TGGT1_243950, putative prohibitin in Toxoplasma gondii

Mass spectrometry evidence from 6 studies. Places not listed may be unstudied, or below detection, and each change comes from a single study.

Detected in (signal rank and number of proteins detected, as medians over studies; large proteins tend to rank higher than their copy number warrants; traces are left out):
- tachyzoites | #430 of 4400 (3 studies, 380 to 1200)
- cultured cells | #470 of 2600 (1 study)

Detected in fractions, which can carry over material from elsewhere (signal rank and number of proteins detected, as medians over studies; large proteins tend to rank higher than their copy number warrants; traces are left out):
- tachyzoites, cytoskeleton | #68 of 980 (1 study)

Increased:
- Toxoplasma gondii infection vs uninfected — cultured human cells — quantified only in infected (n=6)